Macaca mulatta LOC711061 (Alcohol dehydrogenase 1B (class I), beta polypeptide)

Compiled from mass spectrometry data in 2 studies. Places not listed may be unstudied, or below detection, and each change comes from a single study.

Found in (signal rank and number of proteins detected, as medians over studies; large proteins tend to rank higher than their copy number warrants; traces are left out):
- kidney  no. 130 of 5900 (1 study)
- cecum  no. 140 of 6500 (1 study)
- duodenum  no. 150 of 5900 (1 study)
- lung  no. 220 of 6200 (1 study)
- ileocecum  no. 280 of 5300 (1 study)
- pancreas  no. 290 of 5300 (1 study)
- aortic arch  no. 280 of 4800 (1 study)
- stomach  no. 360 of 6600 (1 study)
- uterus  no. 450 of 4800 (1 study)
- facial skin  no. 440 of 3400 (1 study)
- skin of back  no. 670 of 5300 (1 study)
- seminal plasma  no. 460 of 1600 (1 study)
- fallopian tube  no. 1400 of 6400 (1 study)
- thymus  no. 1800 of 6800 (1 study)
- thyroid gland  no. 1600 of 5000 (1 study)
- ovary  no. 1800 of 4400 (1 study)
- spleen  no. 2200 of 6400 (1 study)
- pituitary gland  no. 2400 of 7200 (1 study)
- adrenal gland  no. 2500 of 7100 (1 study)
- carotid artery  no. 2200 of 4500 (1 study)
- femoral artery  no. 2300 of 3500 (1 study)

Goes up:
- elderly (23-27 years) vs juvenile (3 years), in femoral artery of female rhesus macaques: 2.6× (n=4)